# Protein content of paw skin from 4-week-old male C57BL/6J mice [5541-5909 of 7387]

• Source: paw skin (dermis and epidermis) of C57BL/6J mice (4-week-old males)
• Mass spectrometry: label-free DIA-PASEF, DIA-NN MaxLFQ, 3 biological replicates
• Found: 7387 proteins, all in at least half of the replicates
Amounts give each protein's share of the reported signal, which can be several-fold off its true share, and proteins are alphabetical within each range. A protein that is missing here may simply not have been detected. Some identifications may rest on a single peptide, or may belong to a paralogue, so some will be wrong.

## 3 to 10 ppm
• Abca9 – ATP-binding cassette sub-family A member 9
• Abcd2 – ATP-binding cassette sub-family D member 2
• Abhd17a – Alpha/beta hydrolase domain-containing protein 17A
• Abhd17b – Alpha/beta hydrolase domain-containing protein 17B
• Abitram – Protein Abitram
• Abraxas1 – BRCA1-A complex subunit Abraxas 1
• Acot4 – Peroxisomal succinyl-coenzyme A thioesterase
• Acsl3 – Fatty acid CoA ligase Acsl3
• Acss3 – Acyl-CoA synthetase short-chain family member 3, mitochondrial
• Actr5 – Actin-related protein 5
• Adcy3 – Adenylate cyclase type 3
• Add2 – Beta-adducin
• Adgrf2 – Adhesion G-protein coupled receptor F2
• Aff4 – AF4/FMR2 family member 4
• Aif1 – Allograft inflammatory factor 1
• Ajuba – LIM domain-containing protein ajuba
• Akap1 – A-kinase anchor protein 1, mitochondrial
• Akap9 – A-kinase anchor protein 9
• Akr1c13 – Aldo-keto reductase family 1 member C13
• Amz2 – Archaemetzincin-2
• Angel2 – Protein angel homolog 2
• Ankrd40 – Ankyrin repeat domain-containing protein 40
• Ankrd52 – Serine/threonine-protein phosphatase 6 regulatory ankyrin repeat subunit C
• Antkmt – Adenine nucleotide translocase lysine N-methyltransferase
• Ap3m2 – AP-3 complex subunit mu-2
• Ap4e1 – AP-4 complex subunit epsilon-1
• Apba3 – Amyloid-beta A4 precursor protein-binding family A member 3
• Apom – Apolipoprotein M
• Arap2 – Arf-GAP with Rho-GAP domain, ANK repeat and PH domain-containing protein 2
• Arhgap23 – Rho GTPase-activating protein 23
• Arhgap25 – Rho GTPase-activating protein 25
• Arhgef18 – Rho guanine nucleotide exchange factor 18
• Arhgef40 – Rho guanine nucleotide exchange factor 40
• Arl6 – ADP-ribosylation factor-like protein 6
• Asah2 – Neutral ceramidase
• Aste1 – Single-strand DNA endonuclease ASTE1
• Atg101 – Autophagy-related protein 101
• Atg2a – Autophagy-related protein 2 homolog A
• Atp10b – Phospholipid-transporting ATPase VB
• Atp8a1 – Phospholipid-transporting ATPase IA
• Atpaf1 – ATP synthase mitochondrial F1 complex assembly factor 1
• Awat2 – Acyl-CoA wax alcohol acyltransferase 2
• Bad – Bcl2-associated agonist of cell death
• Bcar1 – Breast cancer anti-estrogen resistance protein 1
• Bckdk – Branched-chain alpha-ketoacid dehydrogenase kinase
• Bcl11b – B-cell lymphoma/leukemia 11B
• Bcs1l – Mitochondrial chaperone BCS1
• Blzf1 – Golgin-45
• Borcs5 – BLOC-1-related complex subunit 5
• Brd7 – Bromodomain-containing protein 7
• Bud23 – 18S rRNA (guanine-N(7))-methyltransferase
• C1galt1 – Glycoprotein-N-acetylgalactosamine 3-beta-galactosyltransferase 1
• C1sa
• C2cd5 – C2 domain-containing protein 5
• Casp7 – Caspase-7
• Cbs – Cystathionine beta-synthase
• Ccdc102a – Coiled-coil domain-containing protein 102A
• Ccdc120 – Coiled-coil domain-containing protein 120
• Ccdc137 – Coiled-coil domain-containing protein 137
• Ccdc97 – Coiled-coil domain-containing protein 97
• Cdc27 – Cell division cycle protein 27 homolog
• Cdc42ep1 – Cdc42 effector protein 1
• Cdk8 – Cyclin-dependent kinase 8
• Cenpc – Centromere protein C
• Chac2 – Putative glutathione-specific gamma-glutamylcyclotransferase 2
• Chchd2 – Coiled-coil-helix-coiled-coil-helix domain-containing protein 2
• Chd1l – Chromodomain-helicase-DNA-binding protein 1-like
• Chd2 – Chromodomain-helicase-DNA-binding protein 2
• Chuk – Inhibitor of nuclear factor kappa-B kinase subunit alpha
• Ciao2a – Cytosolic iron-sulfur assembly component 2A
• Ciao3 – Cytosolic iron-sulfur assembly component 3
• Cir1 – Corepressor interacting with RBPJ 1
• Clcn4 – H(+)/Cl(-) exchange transporter 4
• Clic5 – Chloride intracellular channel protein 5
• Clock – Circadian locomoter output cycles protein kaput
• Cmip – C-Maf-inducing protein
• Cnot11 – CCR4-NOT transcription complex subunit 11
• Commd6 – COMM domain-containing protein 6
• Coq5 – 2-methoxy-6-polyprenyl-1,4-benzoquinol methylase, mitochondrial
• Coq8a – Atypical kinase COQ8A, mitochondrial
• Coro2b – Coronin-2B
• Cpe – Carboxypeptidase E
• Cstf2t – Cleavage stimulation factor subunit 2 tau variant
• Ctdspl2 – CTD small phosphatase-like protein 2
• Custos – Protein CUSTOS
• Cyp2s1 – Cytochrome P450 2S1
• Dab2ip – Disabled homolog 2-interacting protein
• Dars2 – Aspartate--tRNA ligase, mitochondrial
• Dda1 – DET1- and DDB1-associated protein 1
• Ddias – DNA damage-induced apoptosis suppressor protein
• Dglucy – D-glutamate cyclase, mitochondrial
• Dlg3 – Disks large homolog 3
• Dmtn – Dematin
• Dnaja4 – DnaJ homolog subfamily A member 4
• Dnajc21 – DnaJ homolog subfamily C member 21
• Dock5 – Dedicator of cytokinesis protein 5
• Dph6 – Diphthine--ammonia ligase
• Dsg4 – Desmoglein-4
• Dynlt1 – Dynein light chain Tctex-type 1
• Ears2 – Nondiscriminating glutamyl-tRNA synthetase EARS2, mitochondrial
• Ecd – Protein ecdysoneless homolog
• Ehmt2 – Histone-lysine N-methyltransferase EHMT2
• Elavl4 – ELAV-like protein 4
• Ell – RNA polymerase II elongation factor ELL
• Elp6 – Elongator complex protein 6
• Epha2 – Ephrin type-A receptor 2
• Epha4/Ephb3 – Ephrin type-A receptor 4
• Ephx2 – Bifunctional epoxide hydrolase 2
• Ercc3 – General transcription and DNA repair factor IIH helicase/translocase subunit XPB
• Ercc4 – DNA repair endonuclease XPF
• Ercc5 – DNA excision repair protein ERCC-5
• Eri1 – 3'-5' exoribonuclease 1
• Esyt3 – Extended synaptotagmin-3
• Ext2 – Exostosin-2
• Fahd2
• Fam219b – Protein FAM219B
• Fam76a – Protein FAM76A
• Fap – Prolyl endopeptidase FAP
• Fastkd5 – FAST kinase domain-containing protein 5, mitochondrial
• Fbp1 – Fructose-1,6-bisphosphatase 1
• Fbxo2 – F-box only protein 2
• Fbxo42 – F-box only protein 42
• Fbxw11 – F-box/WD repeat-containing protein 11
• Fibp – Acidic fibroblast growth factor intracellular-binding protein
• Fiz1 – Flt3-interacting zinc finger protein 1
• Foxk2 – Forkhead box protein K2
• Foxp1 – Forkhead box protein P1
• Fras1 – Extracellular matrix organizing protein FRAS1
• Frem2 – FRAS1-related extracellular matrix protein 2
• Fut8 – Alpha-(1,6)-fucosyltransferase
• Fxn – Frataxin, mitochondrial
• Gabpb2 – GA-binding protein subunit beta-2
• Galnt16 – Polypeptide N-acetylgalactosaminyltransferase 16
• Galnt3 – Polypeptide N-acetylgalactosaminyltransferase 3
• Galt – Galactose-1-phosphate uridylyltransferase
• Gas1 – Growth arrest-specific protein 1
• Gdpgp1 – GDP-D-glucose phosphorylase 1
• Ggps1 – Geranylgeranyl pyrophosphate synthase
• Gna14 – Guanine nucleotide-binding protein subunit alpha-14
• Gne – Bifunctional UDP-N-acetylglucosamine 2-epimerase/N-acetylmannosamine kinase
• Gpatch11 – G patch domain-containing protein 11
• Gpm6b – Neuronal membrane glycoprotein M6-b
• Gpt2 – Alanine aminotransferase 2
• Gramd4 – GRAM domain-containing protein 4
• Grsf1 – G-rich sequence factor 1
• Gtf2h4 – General transcription factor IIH subunit 4
• Hephl1 – Ferroxidase HEPHL1
• Hgfac – Hepatocyte growth factor activator serine protease
• Hira – Protein HIRA
• Hpgds – Hematopoietic prostaglandin D synthase
• Hspa13 – Heat shock 70 kDa protein 13
• Hspb11
• Icam2 – Intercellular adhesion molecule 2
• Ifrd1 – Interferon-related developmental regulator 1
• Ift22 – Intraflagellar transport protein 22 homolog
• Igf1r/Insr – Insulin-like growth factor 1 receptor
• Insr – Insulin receptor
• Isca1 – Iron-sulfur cluster assembly 1 homolog, mitochondrial
• Isy1 – Pre-mRNA-splicing factor ISY1 homolog
• Jmjd6 – Bifunctional arginine demethylase and lysyl-hydroxylase JMJD6
• Kcp – Kielin/chordin-like protein
• Kdm5c – Lysine-specific demethylase 5C
• Kif3b – Kinesin-like protein KIF3B
• Klf13 – Krueppel-like factor 13
• Klhl18 – Kelch-like protein 18
• Klhl9 – Kelch-like protein 9
• Krtcap2 – Dolichyl-diphosphooligosaccharide--protein glycosyltransferase subunit KCP2
• Leng8 – Leukocyte receptor cluster member 8 homolog
• Lgals8 – Galectin-8
• Limch1 – LIM and calponin homology domains-containing protein 1
• Lmf1 – Lipase maturation factor 1
• Lpxn – Leupaxin
• Lrrc8e – Volume-regulated anion channel subunit LRRC8E
• Mafb – Transcription factor MafB
• Magi1 – Membrane-associated guanylate kinase, WW and PDZ domain-containing protein 1
• Mapt – Microtubule-associated protein tau
• Mbnl2 – Muscleblind-like protein 2
• Mcat – Malonyl-CoA-acyl carrier protein transacylase, mitochondrial
• Med14 – Mediator of RNA polymerase II transcription subunit 14
• Med24 – Mediator of RNA polymerase II transcription subunit 24
• Medag – Mesenteric estrogen-dependent adipogenesis protein
• Mettl3 – N(6)-adenosine-methyltransferase catalytic subunit METTL3
• Mitd1 – MIT domain-containing protein 1
• Mlh1 – DNA mismatch repair protein Mlh1
• Mlycd – Malonyl-CoA decarboxylase, mitochondrial
• Mrpl14 – Large ribosomal subunit protein uL14m
• Mrpl49 – Large ribosomal subunit protein mL49
• Mrps11 – Small ribosomal subunit protein uS11m
• Mrps25 – Small ribosomal subunit protein mS25
• Mtatp6 – ATP synthase F(0) complex subunit a
• Mtfr1l – Mitochondrial fission regulator 1-like
• Mtpap – Poly(A) RNA polymerase, mitochondrial
• Mtss1 – Protein MTSS 1
• Mycbp – c-Myc-binding protein
• Myo10 – Unconventional myosin-X
• Naip2 – Baculoviral IAP repeat-containing protein 1b
• Napsa – Napsin-A
• Ncs1 – Neuronal calcium sensor 1
• Ndufa6 – NADH dehydrogenase [ubiquinone] 1 alpha subcomplex subunit 6
• Nfkb2 – Nuclear factor NF-kappa-B p100 subunit
• Ngdn – Neuroguidin
• Nipal2 – NIPA-like protein 2
• Noa1 – Nitric oxide-associated protein 1
• Nod1 – Nucleotide-binding oligomerization domain-containing protein 1
• Nop9 – Nucleolar protein 9
• Ntpcr – Cancer-related nucleoside-triphosphatase homolog
• P2ry12 – P2Y purinoceptor 12
• Paqr5 – Membrane progestin receptor gamma
• Parp12 – Protein mono-ADP-ribosyltransferase PARP12
• Parp9 – Protein mono-ADP-ribosyltransferase PARP9
• Pars2 – Probable proline--tRNA ligase, mitochondrial
• Paxbp1 – PAX3- and PAX7-binding protein 1
• Pbxip1 – Pre-B-cell leukemia transcription factor-interacting protein 1
• Peli1 – E3 ubiquitin-protein ligase pellino homolog 1
• Pglyrp2 – N-acetylmuramoyl-L-alanine amidase
• Pglyrp4 – Peptidoglycan recognition protein 4
• Pgs1 – CDP-diacylglycerol--glycerol-3-phosphate 3-phosphatidyltransferase, mitochondrial
• Phactr4 – Phosphatase and actin regulator 4
• Phc3 – Polyhomeotic-like protein 3
• Phf23 – PHD finger protein 23
• Phf8 – Histone lysine demethylase PHF8
• Phkb – Phosphorylase b kinase regulatory subunit beta
• Phlda3 – Pleckstrin homology-like domain family A member 3
• Pias1 – E3 SUMO-protein ligase PIAS1
• Pigb – GPI alpha-1,2-mannosyltransferase 3
• Pik3c2a – Phosphatidylinositol 4-phosphate 3-kinase C2 domain-containing subunit alpha
• Pik3ca – Phosphatidylinositol 4,5-bisphosphate 3-kinase catalytic subunit alpha isoform
• Pkd2 – Polycystin-2
• Pkp4 – Plakophilin-4
• Pla2r1 – Secretory phospholipase A2 receptor
• Pld1 – Phospholipase D1
• Plekhg5 – Pleckstrin homology domain-containing family G member 5
• Plekhg6 – Pleckstrin homology domain-containing family G member 6
• Plekhh3 – Pleckstrin homology domain-containing family H member 3
• Pnpla6 – Patatin-like phospholipase domain-containing protein 6
• Podxl – Podocalyxin
• Pola2 – DNA polymerase alpha subunit B
• Pold3 – DNA polymerase delta subunit 3
• Polr1b – DNA-directed RNA polymerase I subunit RPA2
• Polr1e – DNA-directed RNA polymerase I subunit RPA49
• Polr1g – DNA-directed RNA polymerase I subunit RPA34
• Polr3b – DNA-directed RNA polymerase III subunit RPC2
• Polr3g – DNA-directed RNA polymerase III subunit RPC7
• Ppp4r3b – Serine/threonine-protein phosphatase 4 regulatory subunit 3B
• Prim1 – DNA primase small subunit
• Prkaa2 – 5'-AMP-activated protein kinase catalytic subunit alpha-2
• Prkab2 – 5'-AMP-activated protein kinase subunit beta-2
• Prmt7 – Protein arginine N-methyltransferase 7
• Prpf18 – Pre-mRNA-splicing factor 18
• Psmg3 – Proteasome assembly chaperone 3
• Pstpip2 – Proline-serine-threonine phosphatase-interacting protein 2
• Ptbp2 – Polypyrimidine tract-binding protein 2
• Ptprj – Receptor-type tyrosine-protein phosphatase eta
• Qrsl1 – Glutamyl-tRNA(Gln) amidotransferase subunit A, mitochondrial
• Qtrt2 – Queuine tRNA-ribosyltransferase accessory subunit 2
• Rab2b – Ras-related protein Rab-2B
• Rabepk – Rab9 effector protein with kelch motifs
• Rac3 – Ras-related C3 botulinum toxin substrate 3
• Rasip1 – Ras-interacting protein 1
• Rassf2 – Ras association domain-containing protein 2
• Rbl2 – Retinoblastoma-like protein 2
• Rbm15b – Putative RNA-binding protein 15B
• Rbm19 – Probable RNA-binding protein 19
• Rbm47 – RNA-binding protein 47
• Rce1 – CAAX prenyl protease 2
• Rcor3 – REST corepressor 3
• Rdh10 – Retinol dehydrogenase 10
• Reep6 – Receptor expression-enhancing protein 6
• Reps2 – RalBP1-associated Eps domain-containing protein 2
• Rft1 – Man(5)GlcNAc(2)-PP-dolichol translocation protein RFT1
• Rgs10 – Regulator of G-protein signaling 10
• Rgs12 – Regulator of G-protein signaling 12
• Rin1 – Ras and Rab interactor 1
• Rmnd5a – E3 ubiquitin-protein ligase RMND5A
• Rnf11 – RING finger protein 11
• Rnf13 – E3 ubiquitin-protein ligase RNF13
• Rnf14 – E3 ubiquitin-protein ligase RNF14
• Rnf31 – E3 ubiquitin-protein ligase RNF31
• Ror1 – Inactive tyrosine-protein kinase transmembrane receptor ROR1
• Rpap1 – RNA polymerase II-associated protein 1
• Rpe – Ribulose-phosphate 3-epimerase
• Rps6ka5 – Ribosomal protein S6 kinase alpha-5
• Rpusd2 – Pseudouridylate synthase RPUSD2
• Scaf8 – SR-related and CTD-associated factor 8
• Scamp5 – Secretory carrier-associated membrane protein 5
• Scap – Sterol regulatory element-binding protein cleavage-activating protein
• Scgb2b2 – Secretoglobin family 2B member 2
• Scrn1 – Secernin-1
• Sde2 – Splicing regulator SDE2
• Sergef – Secretion-regulating guanine nucleotide exchange factor
• Sfswap – Splicing factor, suppressor of white-apricot homolog
• Sgf29 – SAGA-associated factor 29
• Siae – Sialate O-acetylesterase
• Sipa1 – Signal-induced proliferation-associated protein 1
• Sipa1l3 – Signal-induced proliferation-associated 1-like protein 3
• Slc26a2 – Sulfate transporter
• Slc2a4 – Solute carrier family 2, facilitated glucose transporter member 4
• Slc34a2 – Sodium-dependent phosphate transport protein 2B
• Slc35c1 – GDP-fucose transporter 1
• Slc36a1 – Proton-coupled amino acid transporter 1
• Slc39a10 – Zinc transporter ZIP10
• Slc49a4 – Solute carrier family 49 member 4
• Smarcd1 – SWI/SNF-related matrix-associated actin-dependent regulator of chromatin subfamily D member 1
• Smdt1 – Essential MCU regulator, mitochondrial
• Smg8 – Nonsense-mediated mRNA decay factor SMG8
• Snip1 – Smad nuclear-interacting protein 1
• Snrk – SNF-related serine/threonine-protein kinase
• Snx11 – Sorting nexin-11
• Snx30 – Sorting nexin-30
• Sp1 – Transcription factor Sp1
• Specc1l – Cytospin-A
• Spg7 – Mitochondrial inner membrane m-AAA protease component paraplegin
• Spout1 – 28S rRNA (uridine-N(3))-methyltransferase
• Srbd1 – S1 RNA-binding domain-containing protein 1
• St14 – Suppressor of tumorigenicity 14 protein homolog
• Stat2 – Signal transducer and activator of transcription 2
• Stn1 – CST complex subunit STN1
• Strada – STE20-related kinase adapter protein alpha
• Stx19 – Syntaxin-19
• Sumf1 – Formylglycine-generating enzyme
• Swi5 – DNA repair protein SWI5 homolog
• Syp – Synaptophysin
• Taf9 – Transcription initiation factor TFIID subunit 9
• Taok3 – Serine/threonine-protein kinase TAO3
• Tbc1d13 – TBC1 domain family member 13
• Tbc1d2 – TBC1 domain family member 2A
• Tbck – TBC domain-containing protein kinase-like protein
• Tecpr1 – Tectonin beta-propeller repeat-containing protein 1
• Tent4b – Terminal nucleotidyltransferase 4B
• Tex2 – Testis-expressed protein 2
• Timm22 – Mitochondrial import inner membrane translocase subunit Tim22
• Timp2 – Metalloproteinase inhibitor 2
• Tlk1 – Serine/threonine-protein kinase tousled-like 1
• Tmem154 – Transmembrane protein 154
• Tmem201 – Transmembrane protein 201
• Tnmd – Tenomodulin
• Tnn – Tenascin-N
• Tox4 – TOX high mobility group box family member 4
• Tpbg – Trophoblast glycoprotein
• Trim24 – Transcription intermediary factor 1-alpha
• Trim7 – E3 ubiquitin-protein ligase TRIM7
• Trmt11 – tRNA (guanine(10)-N(2))-methyltransferase TRMT11
• Trmt44 – Probable tRNA (uracil-O(2)-)-methyltransferase
• Trub1 – Pseudouridylate synthase TRUB1
• Ttl – Tubulin--tyrosine ligase
• Txndc15 – Thioredoxin domain-containing protein 15
• Txnrd2 – Thioredoxin reductase 2, mitochondrial
• Ube2b – Ubiquitin-conjugating enzyme E2 B
• Ubl3 – Ubiquitin-like protein 3
• Ubqln4 – Ubiquilin-4
• Ubr7 – Putative E3 ubiquitin-protein ligase UBR7
• Uck1/Uck2 – Uridine-cytidine kinase 1
• Ufsp1 – Ufm1-specific protease 1
• Ugcg – Ceramide glucosyltransferase
• Uhrf2 – E3 ubiquitin-protein ligase UHRF2
• Ulk3 – Serine/threonine-protein kinase ULK3
• Unc93b1 – Protein unc-93 homolog B1
• Uqcc1 – Ubiquinol-cytochrome c reductase complex assembly factor 1
• Usp48 – Ubiquitin carboxyl-terminal hydrolase 48
• Uvrag – UV radiation resistance-associated protein
• Vav1 – Proto-oncogene vav
• Vps54 – Vacuolar protein sorting-associated protein 54
• Vsig10l – V-set and immunoglobulin domain-containing protein 10-like
• Wdr55 – WD repeat-containing protein 55
• Wwox – WW domain-containing oxidoreductase
• Zdhhc17 – Palmitoyltransferase ZDHHC17
• Zfyve1 – Zinc finger FYVE domain-containing protein 1
• Zfyve16 – Zinc finger FYVE domain-containing protein 16
• Zmynd11 – Zinc finger MYND domain-containing protein 11